**Proteome of wild-type Candida albicans yeast cells [1-254 of 4329]**

Whole-cell protein extracts from wild-type Candida albicans grown in culture were measured by label-free data-independent mass spectrometry. These cells were the reference strain in a study of the GID E3 ubiquitin ligase complex, which in budding yeast tags gluconeogenic enzymes for degradation when glucose returns.

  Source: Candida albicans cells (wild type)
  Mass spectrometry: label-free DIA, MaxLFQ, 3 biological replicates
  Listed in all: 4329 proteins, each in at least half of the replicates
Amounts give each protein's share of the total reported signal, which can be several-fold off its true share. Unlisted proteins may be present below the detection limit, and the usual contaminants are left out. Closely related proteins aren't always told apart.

Elongation factor 1-alpha 1 (TEF1/TEF2): 31000 ppm; Large ribosomal subunit protein uL4 (RPL4B): 16000 ppm; Large ribosomal subunit protein eL6 (RPL6): 12000 ppm; Enolase 1 (ENO1): 12000 ppm; Large ribosomal subunit protein uL6 (RPL9B): 11000 ppm; Small ribosomal subunit protein eS4 (RPS42): 11000 ppm; Large ribosomal subunit protein uL11 (RPL12): 10000 ppm; Small ribosomal subunit protein uS4 (RPS9B): 10000 ppm; Elongation factor 3 (CEF3): 10000 ppm; Small ribosomal subunit protein eS10 (RPS10): 10000 ppm; Small ribosomal subunit protein eS19 (RPS19A): 9300 ppm; Small ribosomal subunit protein eS7 (RPS7A): 9300 ppm.
Phosphoglycerate kinase (PGK1): 9100 ppm; Translation elongation factor 1 subunit beta (EFB1): 8600 ppm; Glyceraldehyde-3-phosphate dehydrogenase (TDH3): 8400 ppm; Small ribosomal subunit protein eS1 (RPS1): 8400 ppm; Glycerol-3-phosphate dehydrogenase (GUT2): 8200 ppm; Hsp70 chaperone Ssb (SSB1): 8100 ppm; 60S acidic ribosomal protein P0 (RPP0): 8100 ppm; Large ribosomal subunit protein eL14 (RPL14): 7600 ppm; Large ribosomal subunit protein eL13 (RPL13): 7500 ppm; Large ribosomal subunit protein uL3 (RPL3): 7400 ppm; Small ribosomal subunit protein eS6 (RPS6A): 7100 ppm; ADP/ATP translocase (PET9): 6800 ppm.
Small ribosomal subunit protein eS8 (RPS8A): 6200 ppm; Small ribosomal subunit protein eS24 (RPS24): 5900 ppm; Small ribosomal subunit protein uS13 (RPS18): 5900 ppm; Ribosomal protein P1B (RPP1B): 5800 ppm; Large ribosomal subunit protein uL15 (RPL28): 5600 ppm; Small ribosomal subunit protein eS28 (RPS28B): 5600 ppm; Citrate synthase (CIT1): 5500 ppm; Large ribosomal subunit protein eL36 (RPL36): 5400 ppm; Large ribosomal subunit protein eL27 (RPL27A): 5400 ppm; Small ribosomal subunit protein uS14 (CAALFM_CR08480CA): 5300 ppm; Large ribosomal subunit protein eL21 (RPL21A): 5300 ppm; Small ribosomal subunit protein uS19 (RPS15): 5200 ppm.
Large ribosomal subunit protein eL34 (RPL34B): 5100 ppm; Small ribosomal subunit protein eS17 (RPS17B): 5100 ppm; Large ribosomal subunit protein uL22 (RPL17B): 4900 ppm; Large ribosomal subunit protein eL38 (RPL38): 4900 ppm; Acetyl-CoA acetyltransferase (ERG10): 4800 ppm; Peroxiredoxin TSA1-B (TSA1B/TSA1): 4800 ppm; Large ribosomal subunit protein uL2 (RPL2): 4800 ppm; Small ribosomal subunit protein uS7 (RPS5): 4700 ppm; Cam1-1p (CAM1-1): 4700 ppm; Small ribosomal subunit protein uS17 (orf19.4149.1): 4500 ppm; Large ribosomal subunit protein eL8B (RPL8B): 4500 ppm; Small ribosomal subunit protein RACK1 (ASC1): 4400 ppm.
Triosephosphate isomerase (TPI1): 4400 ppm; Small ribosomal subunit protein uS15 (RPS13): 4300 ppm; Pyruvate kinase (CDC19): 4200 ppm; Large ribosomal subunit protein eL18 (RPL18): 4200 ppm; Small ribosomal subunit protein uS8B (RPS22B/RPS22A): 4200 ppm; ATP synthase subunit alpha (ATP1): 4200 ppm; Large ribosomal subunit protein eL15 (RPL15A): 4200 ppm; Large ribosomal subunit protein eL31 (RPL31B): 4100 ppm; 14-3-3 protein homolog (BMH1): 4000 ppm; Elongation factor 2 (EFT2): 3900 ppm; alcohol dehydrogenase (ADH1): 3900 ppm; Small ribosomal subunit protein eS12 (RPS12): 3800 ppm.
Fructose-bisphosphate aldolase (FBA1): 3800 ppm; ATP synthase subunit beta (ATP2): 3800 ppm; Heat shock protein 90 homolog (HSP90): 3800 ppm; Large ribosomal subunit protein uL14 (RPL23A): 3800 ppm; Small ribosomal subunit protein uS11 (RPS14B): 3700 ppm; Large ribosomal subunit protein uL1 (RPL10A): 3600 ppm; Heat shock protein 60, mitochondrial (HSP60): 3500 ppm; Large ribosomal subunit protein eL19 (RPL19A): 3500 ppm; Small ribosomal subunit protein eS25 (RPS25B): 3500 ppm; Large ribosomal subunit protein uL24 (RPL26B): 3300 ppm; Large ribosomal subunit protein eL20 (RPL20B): 3300 ppm; PMA1: 3300 ppm.
Large ribosomal subunit protein uL18 (RPL5): 3200 ppm; Ssz1p (SSZ1): 3100 ppm; Nucleoside diphosphate kinase (YNK1): 3100 ppm; Ribosomal protein P2B (RPP2B): 3100 ppm; Lysine--tRNA ligase (KRS1): 3100 ppm; Small ribosomal subunit protein uS5 (RPS21): 3000 ppm; Heat shock protein SSA2 (SSA2): 3000 ppm; Small ribosomal subunit protein uS3 (RPS3): 2900 ppm; Large ribosomal subunit protein uL16 (RPL10): 2900 ppm; Large ribosomal subunit protein uL30 (RPL7A): 2800 ppm; Large ribosomal subunit protein P1A (RPP1A): 2700 ppm; Mitochondrial outer membrane protein porin (POR1): 2700 ppm.
6-phosphogluconate dehydrogenase, decarboxylating (GND1): 2700 ppm; Small ribosomal subunit protein uS10 (RPS20): 2700 ppm; Nascent polypeptide-associated complex subunit alpha (EGD2): 2600 ppm; Ribosome-associated protein STM1 (STM1): 2600 ppm; Histone H2A.1 (HTA1): 2600 ppm; Nascent polypeptide-associated complex subunit beta (EGD1): 2600 ppm; Phosphoglycerate mutase (GPM1): 2600 ppm; Mitochondrial thiamine pyrophosphate carrier 1 (MIR1): 2600 ppm; Adenosylhomocysteinase (SAH1): 2500 ppm; Cytochrome c oxidase subunit 1 (COX1): 2500 ppm; Ribosomal protein P2A (RPP2A): 2500 ppm; ATP-dependent RNA helicase eIF4A (TIF1): 2500 ppm.
Ubiquitin-ribosomal protein eS31 fusion protein (UBI3): 2400 ppm; 5-methyltetrahydropteroyltriglutamate--homocysteine methyltransferase (MET6): 2400 ppm; Pyruvate decarboxylase (PDC11): 2400 ppm; Large ribosomal subunit protein uL29 (RPL35): 2300 ppm; Fatty acid synthase subunit beta (FAS1): 2300 ppm; Large ribosomal subunit protein eL43 (RPL43A): 2300 ppm; 13 kDa ribonucleoprotein-associated protein (SNU13): 2200 ppm; Ferrochelatase (HEM15): 2200 ppm; Endoplasmic reticulum chaperone BIP (KAR2): 2200 ppm; Large ribosomal subunit protein eL24 (RPL24A): 2100 ppm; Translationally-controlled tumor protein homolog (TMA19): 2100 ppm; Hgt7p (HGT7): 2100 ppm.
Aconitate hydratase, mitochondrial (ACO1): 2100 ppm; Large ribosomal subunit protein eL32 (RPL32): 2100 ppm; Non-histone chromosomal protein 6 (NHP6): 2100 ppm; Transketolase (TKL1): 2100 ppm; GTP-binding nuclear protein (GSP1): 2000 ppm; Large ribosomal subunit protein uL23 (RPL25): 2000 ppm; Large ribosomal subunit protein eL33 (RPL33A): 1900 ppm; MINDY deubiquitinase domain-containing protein (CAALFM_C208620WA): 1900 ppm; Transaldolase (TAL1): 1900 ppm; Large ribosomal subunit protein eL42 (RPL44): 1900 ppm; Small ribosomal subunit protein eS26 (RPS26A): 1900 ppm; Large ribosomal subunit protein uL5 (RPL11): 1900 ppm.
Translation elongation factor EF1B gamma (CAM1): 1900 ppm; Heat shock protein SSC1, mitochondrial (SSC1): 1800 ppm; Glucose-6-phosphate isomerase (PGI1): 1800 ppm; Obg-like ATPase 1 (YBN5): 1800 ppm; protein disulfide-isomerase (PDI1): 1800 ppm; Large ribosomal subunit protein eL39 (RPL39): 1800 ppm; Inosine-5'-monophosphate dehydrogenase (IMH3): 1800 ppm; Actin (ACT1): 1700 ppm; Large ribosomal subunit protein eL30 (RPL30): 1700 ppm; Isocitrate dehydrogenase [NAD] subunit 1, mitochondrial (IDH1): 1700 ppm; Cytochrome c oxidase subunit Va (COX5): 1600 ppm; Pyruvate dehydrogenase E1 component subunit beta (PDB1): 1600 ppm.
Acetyltransferase component of pyruvate dehydrogenase complex (LAT1): 1500 ppm; Small ribosomal subunit protein eS21 (RPS21B): 1500 ppm; Small ribosomal subunit protein eS27 (RPS27): 1500 ppm; ATP synthase subunit 4 (ATP4): 1500 ppm; Nucleolar protein 58 (NOP58): 1500 ppm; Phospho-2-dehydro-3-deoxyheptonate aldolase, tyrosine-inhibited (ARO4): 1500 ppm; Elongation factor Tu (TUF1): 1500 ppm; Histidine--tRNA ligase, mitochondrial (HTS1): 1500 ppm; Mannose-1-phosphate guanyltransferase (MPG1): 1500 ppm; asparagine synthase (glutamine-hydrolyzing) (ASN1): 1400 ppm; Cytochrome b-c1 complex subunit 2, mitochondrial (QCR2): 1400 ppm; Ketol-acid reductoisomerase, mitochondrial (ILV5): 1400 ppm.
F1F0 ATP synthase subunit i (ATP18): 1400 ppm; Adenylosuccinate synthetase (ADE12): 1400 ppm; Cytochrome c oxidase subunit 4, mitochondrial (COX4): 1400 ppm; Lipid-binding protein (PIL1): 1300 ppm; Polyadenylate-binding protein, cytoplasmic and nuclear (PAB1): 1300 ppm; H/ACA ribonucleoprotein complex subunit CBF5 (CBF5): 1300 ppm; Transcription elongation factor SPT5 (SPT5): 1300 ppm; ATP synthase subunit d, mitochondrial (ATP7): 1300 ppm; S-(hydroxymethyl)glutathione dehydrogenase (FDH3): 1300 ppm; Eukaryotic translation initiation factor 5A (ANB1): 1300 ppm; Adenylate kinase (ADK1): 1300 ppm; Ornithine aminotransferase (CAR2): 1300 ppm.
Small ribosomal subunit protein uS12 (RPS23A): 1200 ppm; Peptidyl-prolyl cis-trans isomerase (CYP1): 1200 ppm; Tif3p (TIF3): 1200 ppm; Hydroxymethylglutaryl-CoA synthase (ERG13): 1200 ppm; Histone H2B.1 (HTB1/HTB2): 1200 ppm; Large ribosomal subunit protein uL13 (RPL16A): 1200 ppm; Inorganic pyrophosphatase (IPP1): 1200 ppm; Tom22p (TOM22): 1200 ppm; leucine--tRNA ligase (CDC60): 1200 ppm; Heat shock protein homolog SSE1 (MSI3): 1200 ppm; Ecm33p (ECM33): 1200 ppm; Succinate dehydrogenase [ubiquinone] cytochrome b small subunit (CAALFM_C103940WA): 1100 ppm.
Cytochrome c oxidase subunit 8, mitochondrial (COX8): 1100 ppm; Large ribosomal subunit protein uL2m (CAALFM_C300450CA): 1100 ppm; Malate dehydrogenase (MDH1-1): 1100 ppm; ATP-dependent RNA helicase SUB2 (SUB2): 1100 ppm; Small ribosomal subunit protein uS2 (RPS0): 1100 ppm; Histone H3.1/H3.2 (HHT21): 1100 ppm; 10 kDa heat shock protein, mitochondrial (CAALFM_C114090WA): 1100 ppm; Transcriptional repressor TUP1 (TUP1): 1100 ppm; Succinate--CoA ligase [ADP-forming] subunit beta, mitochondrial (LSC2): 1100 ppm; Histone H2A.Z (HTZ1): 1100 ppm; Peptidyl-prolyl cis-trans isomerase D (CPR6): 1100 ppm; Tropomyosin (TPM2): 1000 ppm.
Dihydrolipoyl dehydrogenase (LPD1): 1000 ppm; phosphoglucomutase (alpha-D-glucose-1,6-bisphosphate-dependent) (PGM2): 1000 ppm; S-adenosylmethionine synthase (SAM2): 1000 ppm; Cofilin (COF1): 990 ppm; Nucleolar protein 56 (SIK1): 980 ppm; Hexokinase-2 (HXK2): 970 ppm; Phosphomannomutase (PMM1): 970 ppm; Fatty acid synthase subunit alpha (FAS2): 960 ppm; Succinate dehydrogenase [ubiquinone] iron-sulfur subunit, mitochondrial (SDH2): 950 ppm; Eukaryotic translation initiation factor 4E (TIF45): 950 ppm; Succinate dehydrogenase [ubiquinone] flavoprotein subunit, mitochondrial (SDH12): 940 ppm; Bifunctional phosphoribosylaminoimidazolecarboxamide formyltransferase/IMP cyclohydrolase (ADE17): 930 ppm.
Histone H4 (HHF1): 930 ppm; Cytochrome b (COB): 930 ppm; Flavohemoprotein (YHB1): 930 ppm; Isocitrate dehydrogenase [NAD] subunit 2, mitochondrial (IDH2): 930 ppm; AAA family ATPase (CDC48): 910 ppm; ATP synthase subunit gamma (ATP3): 910 ppm; Mitochondrial import receptor subunit TOM20 (TOM20): 900 ppm; PCI domain-containing protein (TIF33): 900 ppm; Cytochrome b-c1 complex subunit 7, mitochondrial (QCR7): 890 ppm; RRM domain-containing protein (CAALFM_C100160CA): 880 ppm; Tubulin beta chain (TUB2): 880 ppm; Small ribosomal subunit protein uS9 (RPS16A): 880 ppm.
Sbp1p (SBP1): 870 ppm; Acetyl-coenzyme A synthetase 2 (ACS2): 860 ppm; Phospholipid-transporting ATPase (DRS2): 860 ppm; Phenylalanine--tRNA ligase alpha subunit (FRS2): 860 ppm; Peptidase M24 domain-containing protein (CAALFM_C702100WA): 840 ppm; Aldehyde dehydrogenase (NAD(P)(+)) (ALD5): 820 ppm; Saccharopine dehydrogenase [NAD(+), L-lysine-forming] (LYS1): 820 ppm; Uncharacterized protein (CAALFM_C103510CA): 810 ppm; Long-chain fatty acid transporter (ACB1): 810 ppm; ATP-dependent RNA helicase DED1 (DED1): 800 ppm; Eukaryotic translation initiation factor 3 subunit A (RPG1A): 800 ppm; glycine--tRNA ligase (GRS1): 790 ppm.
H/ACA ribonucleoprotein complex subunit (GAR1): 790 ppm; homocitrate synthase (LYS21): 780 ppm; Thioredoxin (TRX1): 780 ppm; Glutamine--fructose-6-phosphate aminotransferase [isomerizing] (GFA1): 770 ppm; IPO4/5-like TPR repeats domain-containing protein (CAALFM_C105630CA): 770 ppm; Mitochondrial import inner membrane translocase subunit TIM9 (TIM9): 760 ppm; Virulence protein SSD1 (SSD1): 760 ppm; GTP-binding protein RHO1 (RHO1): 750 ppm; Tubulin alpha chain (TUB1): 750 ppm; Copper transport protein CTR1 (CTR1): 740 ppm; Glycolipid 2-alpha-mannosyltransferase 1 (MNT1): 730 ppm; Pyruvate dehydrogenase E1 component subunit alpha (PDA1): 730 ppm.
ATP synthase subunit 5, mitochondrial (ATP5): 730 ppm; ATP-dependent 6-phosphofructokinase (PFK2): 720 ppm; tRNA threonylcarbamoyladenosine dehydratase (HMA1): 710 ppm; Thioredoxin peroxidase (AHP1): 710 ppm; E2 ubiquitin-conjugating enzyme (UBC4): 700 ppm; Phosphoacetylglucosamine mutase (AGM1): 700 ppm; Het1p (HET1): 690 ppm; ADP-ribosylation factor (ARF2): 680 ppm; Threonine synthase (THR4): 670 ppm; Putative NADPH-dependent methylglyoxal reductase GRP2 (GRP2): 670 ppm; Type I HSP40 co-chaperone (YDJ1): 670 ppm; Cystathionine beta-synthase (CYS4): 670 ppm.
Glutamate decarboxylase (GAD1): 670 ppm; coproporphyrinogen oxidase (HEM13): 670 ppm; Adenylosuccinate lyase (ADE13): 660 ppm; Uncharacterized protein (CAALFM_C202310WA): 660 ppm; Cytochrome c oxidase-assembly factor COX23, mitochondrial (COX23): 660 ppm; T-complex protein 1 subunit eta (CCT7): 660 ppm; Zuotin (ZUO1): 660 ppm; Phospho-2-dehydro-3-deoxyheptonate aldolase (ARO3): 660 ppm; Cytochrome b-c1 complex subunit 8, mitochondrial (QCR8): 650 ppm; NADH-ubiquinone oxidoreductase 78 kDa subunit, mitochondrial (CAALFM_CR10140WA): 650 ppm; Eukaryotic translation initiation factor 6 (TIF6): 650 ppm; Exocyst complex component SEC15 (SEC15): 650 ppm.
ATP-binding cassette family ATPase (KRE30): 650 ppm; Eukaryotic translation initiation factor 1A (TIF11): 640 ppm.

Translation elongation factor 1-alpha, many ribosomal proteins and glycolytic enzymes such as enolase, phosphoglycerate kinase and glyceraldehyde-3-phosphate dehydrogenase rank highest, as expected for actively growing yeast cells. The peroxiredoxin TSA1 is also among the most abundant proteins.